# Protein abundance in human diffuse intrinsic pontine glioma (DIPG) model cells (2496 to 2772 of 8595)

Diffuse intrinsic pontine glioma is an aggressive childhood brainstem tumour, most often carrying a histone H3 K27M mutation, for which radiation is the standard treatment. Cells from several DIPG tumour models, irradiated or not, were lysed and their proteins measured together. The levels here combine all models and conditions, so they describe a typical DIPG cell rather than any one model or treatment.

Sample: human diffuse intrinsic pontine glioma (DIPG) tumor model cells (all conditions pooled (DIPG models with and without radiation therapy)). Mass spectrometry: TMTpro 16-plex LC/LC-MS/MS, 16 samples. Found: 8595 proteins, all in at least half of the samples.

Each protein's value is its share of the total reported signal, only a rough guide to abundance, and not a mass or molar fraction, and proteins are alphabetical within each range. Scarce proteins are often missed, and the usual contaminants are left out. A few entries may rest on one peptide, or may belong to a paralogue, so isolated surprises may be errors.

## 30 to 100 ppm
gene name	description
A0A1W2PRB8	Cofactor required for Sp1 transcriptional activation subunit 6
AAAS	Aladin
ABCF2	ATP-binding cassette sub-family F member 2
ACACA	Acetyl-CoA carboxylase 1
ACBD6	Acyl-CoA-binding domain-containing protein 6
ACYP1	Acylphosphatase-1
ADGRV1	Adhesion G-protein coupled receptor V1
ADPGK	ADP-dependent glucokinase
ADPRS	ADP-ribosylhydrolase ARH3
AFAP1	Actin filament-associated protein 1
AGFG1	Arf-GAP domain and FG repeat-containing protein 1
AGO2	Protein argonaute-2
ALDH4A1	Delta-1-pyrroline-5-carboxylate dehydrogenase, mitochondrial
ANLN	Anillin
ANP32E	Acidic leucine-rich nuclear phosphoprotein 32 family member E
APLP2	Amyloid beta precursor like protein 2
APOE	Apolipoprotein E
AQR	RNA helicase aquarius
ARFGAP1	ADP-ribosylation factor GTPase-activating protein 1
ARHGEF7	Rho guanine nucleotide exchange factor 7
ARID1A	AT-rich interactive domain-containing protein 1A
ARL1	ADP-ribosylation factor-like protein 1
ARL2BP	ADP-ribosylation factor-like protein 2-binding protein
ARL6IP6	ADP-ribosylation factor-like protein 6-interacting protein 6
ATP6AP1	V-type proton ATPase subunit S1
ATP6V0A1	V-type proton ATPase 116 kDa subunit a 1
ATXN2	Ataxin-2
B3KQW3	Glucosylceramidase
B4E0D5	cDNA FLJ54218, highly similar to Acidic leucine-rich nuclear phosphoprotein 32 family member E
B7Z8W3	cDNA FLJ53272, highly similar to Homo sapiens LIM domain 7 (LMO7), mRNA
BABAM1	BRISC and BRCA1-A complex member 1
BAIAP2	BAR/IMD domain-containing adapter protein 2
BAZ1A	Bromodomain adjacent to zinc finger domain protein 1A
BCAS2	Pre-mRNA-splicing factor SPF27
BRIX1	Ribosome biogenesis protein BRX1 homolog
C11orf98	Uncharacterized protein C11orf98
CAMSAP2	Calmodulin-regulated spectrin-associated protein 2
CAPG	Macrophage-capping protein
CCDC85B	Coiled-coil domain-containing protein 85B
CCDC9	Coiled-coil domain-containing protein 9
CDC123	Translation initiation factor eIF2 assembly protein
CDK11B	Cyclin-dependent kinase 11B
CDKN2C	Cyclin-dependent kinase 4 inhibitor C
CELF1	CUGBP Elav-like family member 1
CENPB	Major centromere autoantigen B
CGGBP1	CGG triplet repeat-binding protein 1
CHD8	Chromodomain-helicase-DNA-binding protein 8
CHEK2	Serine/threonine-protein kinase Chk2
CHMP7	Charged multivesicular body protein 7
CLPX	ATP-dependent clpX-like chaperone, mitochondrial
CMAS	N-acylneuraminate cytidylyltransferase
COL4A3	Collagen alpha-3(IV) chain
CPSF2	Cleavage and polyadenylation specificity factor subunit 2
CSTF2T	Cleavage stimulation factor subunit 2 tau variant
CTDSPL2	CTD small phosphatase-like protein 2
CTSL	Procathepsin L
CUL5	Cullin-5
CYB5A	Cytochrome b5
DARS2	Aspartate--tRNA ligase, mitochondrial
DBR1	Lariat debranching enzyme
DCAF7	DDB1- and CUL4-associated factor 7
DCLK2	Serine/threonine-protein kinase DCLK2
DCTPP1	dCTP pyrophosphatase 1
DDX24	ATP-dependent RNA helicase DDX24
DENR	Density-regulated protein
DHRS2	Dehydrogenase/reductase SDR family member 2, mitochondrial
DHX38	Pre-mRNA-splicing factor ATP-dependent RNA helicase PRP16
DIDO1	Death-inducer obliterator 1
DIMT1	Dimethyladenosine transferase
DNAH8	Dynein axonemal heavy chain 8
DPP9	Dipeptidyl peptidase 9
DPY30	Protein dpy-30 homolog
DRAP1	Dr1-associated corepressor
DST	Dystonin
DTD1	D-aminoacyl-tRNA deacylase 1
EEF1E1	Eukaryotic translation elongation factor 1 epsilon-1
ELOVL1	Very long chain fatty acid elongase 1
ELP3	Elongator complex protein 3
EMD	Emerin
EMSY	BRCA2-interacting transcriptional repressor EMSY
ENY2	Transcription and mRNA export factor ENY2
EPHB2	Ephrin type-B receptor 2
EPHB2_23107921_929aa	
EPHB3	Ephrin type-B receptor 3
ESYT2	Extended synaptotagmin-2
EXOC7	Exocyst complex component 7
EXOSC8	Exosome complex component RRP43
FBXL2	F-box/LRR-repeat protein 2
FHL1	Four and a half LIM domains protein 1
FKBP14	Peptidyl-prolyl cis-trans isomerase FKBP14
FNDC3A	Fibronectin type-III domain-containing protein 3A
GAPVD1	GTPase-activating protein and VPS9 domain-containing protein 1
GBE1	1,4-alpha-glucan-branching enzyme
GBF1	Golgi-specific brefeldin A-resistance guanine nucleotide exchange factor 1
GEMIN4	Gem-associated protein 4
GFUS	GDP-L-fucose synthase
GGPS1	Geranylgeranyl pyrophosphate synthase
GIGYF2	GRB10-interacting GYF protein 2
GLS	Glutaminase kidney isoform, mitochondrial
GOLGA2	Golgin subfamily A member 2
GOLGB1	Golgin subfamily B member 1
GPKOW	G-patch domain and KOW motifs-containing protein
GPT2	Alanine aminotransferase 2
GSDME	Gasdermin-E
GSK3B	Glycogen synthase kinase-3 beta
GSTT2B	Glutathione S-transferase theta-2B
GTF2A2	Transcription initiation factor IIA subunit 2
GYS1	Glycogen [starch] synthase, muscle
HAGH	Hydroxyacylglutathione hydrolase, mitochondrial
HDHD2	Haloacid dehalogenase-like hydrolase domain-containing protein 2
HMGCL	Hydroxymethylglutaryl-CoA lyase, mitochondrial
HPF1	Histone PARylation factor 1
HSPBP1	Hsp70-binding protein 1
HTRA2	Serine protease HTRA2, mitochondrial
IAH1	Isoamyl acetate-hydrolyzing esterase 1 homolog
IDH3G	Isocitrate dehydrogenase [NAD] subunit gamma, mitochondrial
ILVBL	2-hydroxyacyl-CoA lyase 2
IRF2BP2	Interferon regulatory factor 2-binding protein 2
KBTBD7	Kelch repeat and BTB domain-containing protein 7
KIF13B	Kinesin-like protein KIF13B
KIF20A	Kinesin-like protein KIF20A
KIF22	Kinesin-like protein KIF22
KIF7	Kinesin-like protein KIF7
KIFBP	KIF-binding protein
LACTB2	Endoribonuclease LACTB2
LARS2	Leucine--tRNA ligase, mitochondrial
LIG1	DNA ligase 1
LMAN2L	VIP36-like protein
LMO7	LIM domain only protein 7
LOC127814297	RNA-binding protein 27
LRBA	Lipopolysaccharide-responsive and beige-like anchor protein
LRRC57	Leucine-rich repeat-containing protein 57
LSS	Lanosterol synthase
LYPLA1	Acyl-protein thioesterase 1
LYPLAL1	Lysophospholipase-like protein 1
MAP2K3	Dual specificity mitogen-activated protein kinase kinase 3
MAPRE2	Microtubule-associated protein RP/EB family member 2
MARK2	Serine/threonine-protein kinase MARK2
MARK3	MAP/microtubule affinity-regulating kinase 3
MCCC2	Methylcrotonoyl-CoA carboxylase beta chain, mitochondrial
MCMBP	Mini-chromosome maintenance complex-binding protein
MDP1	Magnesium-dependent phosphatase 1
MOCS2	Molybdopterin synthase sulfur carrier subunit
MRPL10	Large ribosomal subunit protein uL10m
MRPL12	Large ribosomal subunit protein bL12m
MRPL30	Large ribosomal subunit protein uL30m
MRPL33	Large ribosomal subunit protein bL33m
MRPL39	Large ribosomal subunit protein mL39
MRPL57	Large ribosomal subunit protein mL63
MRPS2	Small ribosomal subunit protein uS2m
MRPS9	Small ribosomal subunit protein uS9m
MVK	Mevalonate kinase
MYO18A	Unconventional myosin-XVIIIa
MYO1C	Unconventional myosin-Ic
MYO5A	Unconventional myosin-Va
NAPB	Beta-soluble NSF attachment protein
NDRG2	Protein NDRG2
NDUFA10	NADH dehydrogenase [ubiquinone] 1 alpha subcomplex subunit 10, mitochondrial
NDUFAF3	NADH dehydrogenase [ubiquinone] 1 alpha subcomplex assembly factor 3
NDUFB6	NADH dehydrogenase [ubiquinone] 1 beta subcomplex subunit 6
NECTIN2	Nectin-2
NFS1	Cysteine desulfurase
NIFK	MKI67 FHA domain-interacting nucleolar phosphoprotein
NIPBL	Nipped-B-like protein
NOL6	Nucleolar protein 6
NSL1	Kinetochore-associated protein NSL1 homolog
NT5DC4	5'-nucleotidase domain-containing protein 4
NUDT1	Oxidized purine nucleoside triphosphate hydrolase
NUDT9	ADP-ribose pyrophosphatase, mitochondrial
NUFIP2	FMR1-interacting protein NUFIP2
NUP43	Nucleoporin Nup43
NUSAP1	Nucleolar and spindle-associated protein 1
OGT	UDP-N-acetylglucosamine--peptide N-acetylglucosaminyltransferase 110 kDa subunit
ORC2	Origin recognition complex subunit 2
OTUD6B	Deubiquitinase OTUD6B
OXA1L	Mitochondrial inner membrane protein OXA1L
P4HA2	Prolyl 4-hydroxylase subunit alpha-2
PAF1	RNA polymerase II-associated factor 1 homolog
PAM16	Mitochondrial import inner membrane translocase subunit TIM16
PARVA	Alpha-parvin
PDXDC1	Pyridoxal-dependent decarboxylase domain-containing protein 1
PDXP	Chronophin
PEG10	Retrotransposon-derived protein PEG10
PHC2	Polyhomeotic-like protein 2
PLS3	Plastin-3
POLDIP2	Polymerase delta-interacting protein 2
POLR1E	DNA-directed RNA polymerase I subunit RPA49
POLR2D	DNA-directed RNA polymerase II subunit RPB4
POU3F1	POU domain, class 3, transcription factor 1
POU3F2	POU domain, class 3, transcription factor 2
POU3F3	POU domain, class 3, transcription factor 3
PPAN	Suppressor of SWI4 1 homolog
PPM1F	Protein phosphatase 1F
PPP1R9B	Neurabin-2
PPP4C	Serine/threonine-protein phosphatase 4 catalytic subunit
PSME3IP1	PSME3-interacting protein
PSMG2	Proteasome assembly chaperone 2
PTCD3	Small ribosomal subunit protein mS39
PTPN9	Tyrosine-protein phosphatase non-receptor type 9
PUM3	Pumilio homolog 3
PURA	Transcriptional activator protein Pur-alpha
PYCR3	Pyrroline-5-carboxylate reductase 3
Q96K32	cDNA FLJ14824 fis, clone OVARC1000771, moderately similar to RAS-RELATED PROTEIN RAB-2
Q9NWE6	cDNA FLJ10079 fis, clone HEMBA1001896, weakly similar to DIMETHYLGLYCINE DEHYDROGENASE
RAB21	Ras-related protein Rab-21
RABGAP1	Rab GTPase-activating protein 1
RABL3	Rab-like protein 3
RACGAP1	Rac GTPase-activating protein 1
RANBP3	Ran-binding protein 3
RBFOX2	RNA binding protein fox-1 homolog 2
RBFOX3	RNA binding protein fox-1 homolog 3
RBM12B	RNA-binding protein 12B
RBM27	RNA-binding protein 27
RBPJ	Recombining binding protein suppressor of hairless
RCOR1	REST corepressor 1
REPS1	RalBP1-associated Eps domain-containing protein 1
RFC3	Replication factor C subunit 3
RFC5	Replication factor C subunit 5
RFTN1	Raftlin
RIF1	Telomere-associated protein RIF1
RNF114	E3 ubiquitin-protein ligase RNF114
RPA3	Replication protein A 14 kDa subunit
RPL37A	Large ribosomal subunit protein eL43
RRAS	Ras-related protein R-Ras
SACM1L	Phosphatidylinositol-3-phosphatase SAC1
SAMHD1	Deoxynucleoside triphosphate triphosphohydrolase SAMHD1
SAP30BP	SAP30-binding protein
SARAF	Store-operated calcium entry-associated regulatory factor
SARM1	NAD(+) hydrolase SARM1
SCAF4	SR-related and CTD-associated factor 4
SEC14L2	SEC14-like protein 2
SEC24A	Protein transport protein Sec24A
SEC62	Translocation protein SEC62
SEL1L	Protein sel-1 homolog 1
SEPTIN3	Neuronal-specific septin-3
SGTB	Small glutamine-rich tetratricopeptide repeat-containing protein beta
SH3PXD2A	SH3 and PX domain-containing protein 2A
SKIC2	Superkiller complex protein 2
SMAD5	Mothers against decapentaplegic homolog 5
SMARCD1	SWI/SNF-related matrix-associated actin-dependent regulator of chromatin subfamily D member 1
SNCB	Beta-synuclein
SNTB1	Beta-1-syntrophin
SNX1	Sorting nexin-1
SPARC	SPARC
SPC24	Kinetochore protein Spc24
SPECC1	Cytospin-B
SPTBN4	Spectrin beta chain, non-erythrocytic 4
SRPRB	Signal recognition particle receptor subunit beta
SSBP2	Single-stranded DNA-binding protein 2
STAMBP	STAM-binding protein
STK10	Serine/threonine-protein kinase 10
STK4	Serine/threonine-protein kinase 4
STUB1	E3 ubiquitin-protein ligase CHIP
STX4	Syntaxin-4
SYMPK	Symplekin
TBC1D9B	TBC1 domain family member 9B
TBCC	Tubulin-specific chaperone C
TBCE	Tubulin-specific chaperone E
TBL3	Transducin beta-like protein 3
TCAF1	TRPM8 channel-associated factor 1
TGM6	Protein-glutamine gamma-glutamyltransferase 6
THUMPD1	THUMP domain-containing protein 1
TIMM9	Mitochondrial import inner membrane translocase subunit Tim9
TLE1	Transducin-like enhancer protein 1
TMEM126A	Transmembrane protein 126A
TMT1A	Thiol S-methyltransferase TMT1A
TSPAN3	Tetraspanin-3
TUBGCP2	Gamma-tubulin complex component 2
UBE2Q1	Ubiquitin-conjugating enzyme E2 Q1
UBE4A	Ubiquitin conjugation factor E4 A
USP3	Ubiquitin carboxyl-terminal hydrolase 3
UTP4	U3 small nucleolar RNA-associated protein 4 homolog
VPS13C	Intermembrane lipid transfer protein VPS13C
WDR3	WD repeat-containing protein 3
WDR36	WD repeat-containing protein 36
XRN2	5'-3' exoribonuclease 2
ZMYND8	MYND-type zinc finger-containing chromatin reader ZMYND8